## usp-5 Ubiquitin carboxyl-terminal hydrolase, Caenorhabditis elegans

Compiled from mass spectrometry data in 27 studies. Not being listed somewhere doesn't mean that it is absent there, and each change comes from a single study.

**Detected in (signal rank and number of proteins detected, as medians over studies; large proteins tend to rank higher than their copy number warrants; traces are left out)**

* whole animal | no. 360 of 3300 (4 studies, 340 to 700)
* young adult | no. 510 of 5200 (2 studies, 270 to 760)
* embryo | no. 370 of 1900 (1 study)
* dauer larva | no. 470 of 3100 (1 study)
* whole organism | no. 770 of 4100 (6 studies, 550 to 950)
* larva | no. 700 of 3300 (1 study)
* whole body | no. 850 of 4700 (7 studies, 360 to 1400)
* gonad | no. 800 of 2500 (1 study)
* intestine | no. 890 of 2100 (1 study)
* L4 larva | no. 1000 of 1700 (1 study)
* whole worm | no. 940 of 1400 (1 study)
* adult worm | no. 1100 of 1900 (1 study)

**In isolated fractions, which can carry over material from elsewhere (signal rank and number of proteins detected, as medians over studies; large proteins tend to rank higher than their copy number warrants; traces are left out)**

* whole-animal lysate, soluble fraction | no. 520 of 4000 (1 study)
* whole-animal lysate, insoluble fraction | no. 540 of 2700 (1 study)
* whole animal, insoluble fraction | no. 760 of 3900 (1 study)

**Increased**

* single whole adult Caenorhabditis elegans worms; adult day 10 vs adult day 1: 1.6x (n=10)
* insoluble protein aggregates from Caenorhabditis elegans; day 6 vs day 0, wild type: 1.5x (n=3)
* insoluble fraction of lysate from non-synchronized hsp-17 deletion Caenorhabditis elegans heated at 37 °C; added Sip1 vs no added chaperone: 2.2x (n=4)

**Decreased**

* whole daf-2(e1370) mutant Caenorhabditis elegans larvae; L3 larvae (exiting dauer) vs dauer larvae: 2.2x (n=3)
* insoluble fraction of lysate from non-synchronized hsp-17 deletion Caenorhabditis elegans heated at 37 °C; added Hsp16.2 vs no added chaperone: 3.6x (n=4)

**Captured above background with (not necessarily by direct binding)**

* immunoprecipitates from wild-type Caenorhabditis elegans at day 5 of adulthood; anti-Lys48-linked polyubiquitin IP vs anti-FLAG control IP: quantified only in K48 polyUb IP (n=3)

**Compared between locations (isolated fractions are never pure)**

* Caenorhabditis elegans; gonad vs intestine, tissue pooled from five worms: 2.9x higher (n=4)
* Caenorhabditis elegans; gonad vs intestine: 13x higher (n=3)